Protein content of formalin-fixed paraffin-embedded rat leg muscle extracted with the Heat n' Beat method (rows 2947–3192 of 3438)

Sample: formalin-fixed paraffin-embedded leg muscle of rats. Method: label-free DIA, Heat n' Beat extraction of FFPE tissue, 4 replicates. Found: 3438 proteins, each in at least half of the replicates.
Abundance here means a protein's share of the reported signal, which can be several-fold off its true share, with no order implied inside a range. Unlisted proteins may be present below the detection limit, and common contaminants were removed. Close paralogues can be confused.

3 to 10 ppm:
Iron-sulfur clusters transporter ABCB7, mitochondrial (Abcb7) [Q704E8]; Abracl [A0A8I6G8K6]; Acid phosphatase 6, lysophosphatidic (Acp6) [Q4FZU0]; ADP-ribosylhydrolase ARH1 (Adprh) [Q02589]; non-specific serine/threonine protein kinase (Akt1) [A0A8I5YBI2]; AKT1 substrate 1 (Akt1s1) [A0A8I5ZRQ9]; Retinal dehydrogenase 2 (Aldh1a2) [Q63639]; Alpha-1,3/1,6-mannosyltransferase ALG2 (Alg2) [G3V6U3]; N-acetylglucosamine-6-phosphate deacetylase (Amdhd2) [A0A8I6A4U1]; AP-3 complex subunit beta (Ap3b1) [D3ZIF5]; AP-3 complex subunit mu-1 (Ap3m1) [P53676]; Serum amyloid P-component (Apcs) [P23680]; Arginase (Arg2) [G3V7H6]; Rho guanine nucleotide exchange factor 2 (Arhgef2) [Q5FVC2]; Rho guanine nucleotide exchange factor 7 (Arhgef7) [O55043]; V-type proton ATPase subunit G (Atp6v1g1) [A0A8I6B3N3].
Bcl-2-like protein 1 (Bcl2l1) [P53563]; Biogenesis of lysosome-related organelles complex-1 subunit 2 (Bloc1s2) [Q32WR5]; Lys-63-specific deubiquitinase BRCC36 (Brcc3) [B2RYM5]; Protein BUD31 homolog (Bud31) [O70454]; cysteine--tRNA ligase (Cars2) [A0A8I5ZXZ9]; Coiled-coil domain containing 6 (Ccdc6) [D4AEK9]; Coiled-coil domain containing 9B (Ccdc9b) [A0A0G2JXY0]; Cell division cycle 5-like protein (Cdc5l) [O08837]; Probable cytosolic iron-sulfur protein assembly protein CIAO1 (Ciao1) [Q5M7T1]; CCR4-NOT transcription complex subunit 9 (Cnot9) [A0A8L2QAX2]; Collagen, type VI, alpha 4 (Col6a4) [A0A8I6A6Y7]; COMM domain-containing protein 3 (Commd3) [Q6P9U3]; NADPH-dependent 3-demethoxyubiquinone 3-hydroxylase, mitochondrial (Coq7) [Q63619]; Carboxypeptidase B2 (Cpb2) [Q9EQV9]; Cytoplasmic polyadenylation element binding protein 3 (Cpeb3) [A0A8I5Y6H1]; Cleavage and polyadenylation specific factor 1 (Cpsf1) [A0A0G2JYV2].
Small ribosomal subunit protein mS29 (Dap3) [A0A8I6GLX9]; Dachsous cadherin-related 2 (Dchs2) [F1M5X7]; Doublecortin-like kinase 1 (Dclk1) [A0A0G2KB92]; Dctn5 [A0A8I6A0T5]; Dehydrogenase/reductase SDR family member 4 (Dhrs4) [Q8VID1]; Dnajb6 [A0A8I5ZT18]; DnaJ homolog subfamily C member 8 (Dnajc8) [Q642C0]; Dedicator of cytokinesis 7 (Dock7) [A0A8I6ACL2]; Dihydropyrimidinase-related protein 5 (Dpysl5) [Q9JHU0]; E3 ubiquitin-protein ligase (Dtx3l) [D3Z8X6]; Deoxyuridine 5'-triphosphate nucleotidohydrolase (Dut) [P70583]; Eif4b [F7FBH3]; EARP and GARP complex-interacting protein 1 (Eipr1) [Q5PPK9]; Engulfment and cell motility 2 (Elmo2) [A0A8I6G6K9]; Erlin-1 (Erlin1) [B1WBY7]; Enhancer trap locus 4 (Etl4) [A0A8I5YBN1].
Exocyst complex component 5 (Exoc5) [P97878]; Family with sequence similarity 185, member A (Fam185a) [A0A8I6AHV7]; FAT atypical cadherin 1 (Fat1) [A0A8I6ADX6]; F-box only protein 7 (Fbxo7) [Q68FS3]; Bis(5'-adenosyl)-triphosphatase (Fhit) [Q9JIX3]; L-fucose mutarotase (Fuom) [A0A8I6A6D8]; Gamma-aminobutyric acid receptor-associated protein-like 2 (Gabarapl2) [P60522]; Polypeptide N-acetylgalactosaminyltransferase (Galnt2) [A0A0G2JU25]; Gga1 [A0A8I6GEK9]; Cytokine-like nuclear factor N-PAC (Glyr1) [Q5RKH0]; Golgi reassembly-stacking protein 1 (Gorasp1) [O35254]; Glypican 4 (Gpc4) [Q642B0]; Glutathione S-transferase alpha-4 (Gsta4) [P14942]; H1.10 linker histone (H1f10) [D3ZIX4]; Holocytochrome c-type synthase (Hccs) [D3ZL85]; HECT domain E3 ubiquitin protein ligase 4 (Hectd4) [A0A8I5ZZM0].
Hydroxymethylglutaryl-CoA synthase, cytoplasmic (Hmgcs1) [P17425]; Hippocalcin-like protein 1 (Hpcal1) [P62749]; 17S U2 SnRNP complex component HTATSF1 (Htatsf1) [D4A997]; NF-kappa-B essential modulator (Ikbkg) [Q6TMG5]; Inositol polyphosphate 1-phosphatase (Inpp1) [A0A8I6GJG8]; Interferon-inducible GTPase 5 (Irgc) [Q6AYF9]; Immunity-related GTPase family M protein (Irgm) [Q6AYC2]; Inter-alpha-trypsin inhibitor heavy chain 2 (Itih2) [A0A8I5ZVC4]; Jupiter microtubule associated homolog 1 (Jpt1) [Q6AXU6]; Junction plakoglobin (Jup) [Q6P0K8]; E3 ubiquitin-protein ligase KCMF1 (Kcmf1) [B2RZ97]; Laminin subunit beta-3 (Lamb3) [F1LPI5]; La ribonucleoprotein 4 (Larp4) [A0A8I5ZLN6]; Probable D-lactate dehydrogenase, mitochondrial (Ldhd) [A0A0G2K1W9]; Lipase maturation factor 2 (Lmf2) [A1L1J9]; Leucine rich repeats and calponin homology domain containing 3 (Lrch3) [A0A8I5ZJI0].
Malonyl-CoA-acyl carrier protein transacylase (Mcat) [D3ZPF2]; DNA replication licensing factor MCM3 (Mcm3) [D3ZFP4]; DNA replication licensing factor MCM5 (Mcm5) [B2GUX3]; MICOS complex subunit MIC13 (Micos13) [M0R719]; ER membrane protein complex subunit 5 (Mmgt1) [B5DF51]; Mnda [A0A8I5Y087]; Mitochondrial pyruvate carrier 2 (Mpc2) [P38718]; Mitochondrial ribosomal protein L48 (Mrpl48) [D3ZDX7]; Small ribosomal subunit protein uS15m (Mrps15) [Q5XI37]; Mitochondrial ribosomal protein S18A (Mrps18a) [Q6PDU2]; Small ribosomal subunit protein mS31 (Mrps31) [B0BN56]; Small ribosomal subunit protein bS6m (Mrps6) [F1M6D0]; Mtx3 [A0A8I6A0M4]; N(alpha)-acetyltransferase 25, NatB auxiliary subunit (Naa25) [A0A0G2K9Q3]; arylamine N-acetyltransferase (Nat2) [A0A8I5ZLT4]; Nectin cell adhesion molecule 2 (Nectin2) [A0A8I6A2S9].
Neurofilament medium polypeptide (Nefm) [P12839]; NHL repeat-containing protein 2 (Nhlrc2) [A0A8I6APX7]; Nhlrc3 [A0A8I5ZKD4]; Glucocorticoid receptor (Nr3c1) [P06536]; Sterol-4-alpha-carboxylate 3-dehydrogenase, decarboxylating (Nsdhl) [Q5PPL3]; Nucleoporin 214 (Nup214) [D4ACK1]; Nuclear pore complex protein Nup50 (Nup50) [O08587]; Protein odr-4 homolog (Odr4) [A0A8I6A685]; Opioid growth factor receptor (Ogfr) [Q9QXY4]; Oxidoreductase NAD-binding domain-containing protein 1 (Oxnad1) [A0A0G2K466]; Phosphofurin acidic cluster sorting protein 2 (Pacs2) [A0A8I6A754]; Programmed cell death protein 2 (Pdcd2) [P47816]; Retinal rod rhodopsin-sensitive cGMP 3',5'-cyclic phosphodiesterase subunit delta (Pde6d) [D3ZRD3]; Protein-glucosylgalactosylhydroxylysine glucosidase (Pgghg) [D3ZY02]; Peptidoglycan recognition protein 2 (Pglyrp2) [M0R485]; Phosphatidylinositol 5-phosphate 4-kinase type-2 alpha (Pip4k2a) [Q9R0I8].
Phosphatidylinositol transfer protein beta isoform (Pitpnb) [P53812]; Serine/threonine-protein kinase N1 (Pkn1) [Q63433]; Pleckstrin homology domain-containing family F member 2 (Plekhf2) [B1WBV4]; Perilipin (Plin2) [A0A8I5ZQJ5]; DNA polymerase (Pold1) [G3V8M1]; DNA-directed RNA polymerases I, II, and III subunit RPABC3 (Polr2h) [G3V678]; PPFIA binding protein 2 (Ppfibp2) [A0A0G2K383]; Protein phosphatase inhibitor 2 (Ppp1r2) [P50411]; Protein kinase C alpha type (Prkca) [P05696]; Pre-mRNA-processing factor 40 homolog A (Prpf40a) [D3ZJ92]; Protein PRRC2A (Prrc2a) [Q6MG48]; PC4 and SFRS1-interacting protein (Psip1) [Q812D1]; Phosphoserine phosphatase (Psph) [Q5M819]; Polypyrimidine tract-binding protein 2 (Ptbp2) [Q66H20]; Small ribosomal subunit protein mS39 (Ptcd3) [A0A8I6ANP8]; PYD and CARD domain containing (Pycard) [G3V8L1].
RAB GTPase activating protein 1-like (Rabgap1l) [A0A8I6G9C0]; Guanine nucleotide exchange factor MSS4 (Rabif) [Q08326]; Rap1 GTPase-GDP dissociation stimulator 1 (Rap1gds1) [A0A0G2K1D2]; Ras-related protein Rap-2 (Rap2c) [D3ZK56]; Ras GTPase-activating protein 1 (Rasa1) [P50904]; RNA-binding motif protein, X chromosome (Rbmx) [Q4V898]; ATP-dependent DNA helicase Q1 (Recql) [Q6AYJ1]; Ribonuclease 4 (Rnase4) [O55004]; E3 ubiquitin-protein ligase RNF114 (Rnf114) [Q6J2U6]; Rnf126 [A0A8I6GM09]; mRNA cap guanine-N(7) methyltransferase (Rnmt) [Q5U2U7]; ribonucleoside-diphosphate reductase (Rrm2b) [A0A8I6ACU7]; RWD domain-containing protein 4 (Rwdd4) [Q569B7]; Histone deacetylase complex subunit SAP18 (Sap18) [G3V7F6]; Spliceosome associated factor 3, U4/U6 recycling protein (Sart3) [D3ZAS8]; SET binding factor 1 (Sbf1) [A0A8I6AD51].
Protein strawberry notch homolog 1 (Sbno1) [A0A8I6ATT9]; Secretory carrier-associated membrane protein (Scamp2) [A0A8I6GL39]; Sec1 family domain-containing protein 1 (Scfd1) [Q62991]; Signal peptidase complex catalytic subunit SEC11A (Sec11a) [P42667]; Septin-10 (Septin10) [Q5PQK1]; Sideroflexin-1 (Sfxn1) [Q63965]; Serine/threonine-protein kinase SIK3 (Sik3) [A0A8I6A0T3]; Solute carrier family 41 member (Slc41a3) [A0A0G2K1G1]; Sodium/hydrogen exchanger 6 (Slc9a6) [D3ZJ86]; Mothers against decapentaplegic homolog 2 (Smad2) [O70436]; Small ArfGAP 1 (Smap1) [A0A8I6A771]; U5 small nuclear ribonucleoprotein 40 kDa protein (Snrnp40) [D4A944]; Spastin (Spast) [A0A8L2QK18]; Serine and arginine rich splicing factor 11 (Srsf11) [A0A0G2QC38]; FACT complex subunit SSRP1 (Ssrp1) [A0A8L2Q6E8]; RNA polymerase II subunit A C-terminal domain phosphatase SSU72 (Ssu72) [Q4KLK9].
Syntaxin-binding protein 1 (Stxbp1) [P61765]; Sulfatase modifying factor 1 (Sumf1) [A0A8I5ZM54]; Transcription elongation factor SPT6 (Supt6h) [A0A0G2K0J0]; Synapse-associated protein 1 (Syap1) [F7F350]; Spectrin repeat containing nuclear envelope protein 1 (Syne1) [A0A8I5ZJB9]; TBC1 domain family, member 15 (Tbc1d15) [F7EZ89]; THO complex subunit 6 homolog (Thoc6) [Q6AY87]; Mitochondrial import inner membrane translocase subunit Tim21 (Timm21) [Q5U2X7]; Mitochondrial import inner membrane translocase subunit Tim22 (Timm22) [Q9JKW1]; Transmembrane 9 superfamily member 4 (Tm9sf4) [Q4KLL4]; Transmembrane protein 65 (Tmem65) [A0A8I6AVM0]; Tripartite motif-containing 5 (Trim5) [Q6AYT1]; E3 ubiquitin-protein ligase (Trip12) [A0A8I6AHN4]; Trnt1 [A0A8I5ZPS5]; Tubulin tyrosine ligase like 12 (Ttll12) [D4A1Q9]; Tubulin beta-2B chain (Tubb2b) [Q3KRE8].
UDP-N-acetylglucosamine pyrophosphorylase 1 (Uap1) [D3ZF39]; UDP-N-acetylhexosamine pyrophosphorylase-like protein 1 (Uap1l1) [B5DEH4]; Ubiquitin conjugation factor E4 (Ube4b) [A0A8I6GAW9]; UBX domain protein 6 (Ubxn6) [A0A0G2K012]; Uroporphyrinogen III synthase (Uros) [Q5XIF2]; ubiquitinyl hydrolase 1 (Usp24) [A0A8I6A2B7]; Ubiquitin carboxyl-terminal hydrolase 4 (Usp4) [B2GUZ1]; Actin nucleation-promoting factor WASL (Wasl) [O08816]; Yes1 associated transcriptional regulator (Yap1) [A0A8L2QHR7]; AN1-type zinc finger protein 6 (Zfand6) [Q6DGF4].

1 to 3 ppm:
AP2-associated protein kinase 1 (Aak1) [A0A8I6A256]; Adenosylhomocysteinase-like 2 (Ahcyl2) [D3ZWL6]; AP-2 complex subunit sigma (Ap2s1) [P62744]; Armadillo repeat containing 6 (Armc6) [A0A8I5ZPH0]; Ubiquitin-like-conjugating enzyme ATG3 (Atg3) [Q6AZ50]; Atp5hl1 [A0A8I5ZWF8]; V-type proton ATPase subunit F (Atp6v1f) [P50408]; Atp6v1h [A0A8I5ZQ24]; Atp8a1 [A0A8I6AVY6]; Complement C2 (C2) [A0A8J8XKZ6]; Cab39l [A0A8I6AF07]; COMM domain containing 2 (Commd2) [D3ZLN7]; Lambda-crystallin homolog (Cryl1) [Q811X6]; CWF19-like protein 1 (Cwf19l1) [D3Z863]; Dpy-19 like 2 (Dpy19l2) [A0A8I6AKU1]; Protein dpy-30 homolog (Dpy30) [Q8K3E7]; Exocyst complex component 2 (Exoc2) [O54921]; Fbxw10 [A0A8I6GI85]; F-box/WD repeat-containing protein 5 (Fbxw5) [Q4KLI9]; Focadhesin (Focad) [A0A8I6AQM8]; Alpha-galactosidase (Gla) [D3ZJF9]; Guanine nucleotide-binding protein-like 1 (Gnl1) [Q6MG06]; Golgi SNAP receptor complex member 2 (Gosr2) [O35165]; Histone deacetylase 2 (Hdac2) [A0A8I6AP99]; High mobility group box 3 like 1 (Hmgb3) [A0A0G2JVF5]; Integral membrane protein 2B (Itm2b) [Q5XIE8].
Kinesin light chain 4 (Klc4) [Q5PQM2]; Importin subunit alpha (Kpna2) [Q6P6T9]; Galectin-5 (Lgals5) [P47967]; Alpha-mannosidase (Man2b1) [F7FG85]; Mitogen-activated protein kinase 9 (Mapk9) [P49186]; Large ribosomal subunit protein bL28m (Mrpl28) [D3ZJY1]; Mrps11 [A0A8I6AH33]; 5-formyltetrahydrofolate cyclo-ligase (Mthfs) [A0A8I6AG23]; 60S ribosomal export protein NMD3 (Nmd3) [B1WC44]; Nucleoside diphosphate kinase homolog 7 (Nme7) [Q9QXL7]; tRNA (cytosine(34)-C(5))-methyltransferase (Nsun2) [D4A3S8]; Tudor-interacting repair regulator protein (Nudt16l1) [A0A8I6A320]; Nuclear pore complex protein Nup107 (Nup107) [P52590]; Sister chromatid cohesion protein PDS5 homolog B (Pds5b) [Q6TRW4]; Phosphatidylinositol 4-kinase type 2-alpha (Pi4k2a) [Q99M64]; 1-phosphatidylinositol 4,5-bisphosphate phosphodiesterase gamma-2 (Plcg2) [P24135]; RGD1309543 protein (Ppp1r18) [G3V629]; Prune2 [A0A8I6A8C3]; UPF0449 protein C19orf25 homolog (Q6AY72); Rab GTPase-binding effector protein 2 (Rabep2) [Q62835]; RAN binding protein 9 (Ranbp9) [A0A8I5Y176]; N-acylglucosamine 2-epimerase (Renbp) [A0A8I5XWW6]; Ras homolog gene family, member C (Rhoc) [B2RYP0]; Rpl22l1 [A0A8I6GK43]; Septin6 [A0A0U1RRN9]; Syntaxin binding protein 2 (Stxbp2) [G3V637].
Tax1-binding protein 3 (Tax1bp3) [A0A8I6AHG0]; Troponin T, cardiac muscle (Tnnt2) [P50753]; TRAF-type zinc finger domain-containing protein 1 (Trafd1) [A0A0G2K224]; RING-type E3 ubiquitin transferase (Trim3) [A0A8I5ZWR8]; Vesicle transport protein USE1 (Use1) [A0A8I6A1D9]; von Willebrand factor A domain-containing protein 1 (Vwa1) [Q642A6]; WD repeat domain phosphoinositide-interacting protein 2 (Wipi2) [Q6AY57]; ATP-dependent zinc metalloprotease YME1L1 (Yme1l1) [Q925S8].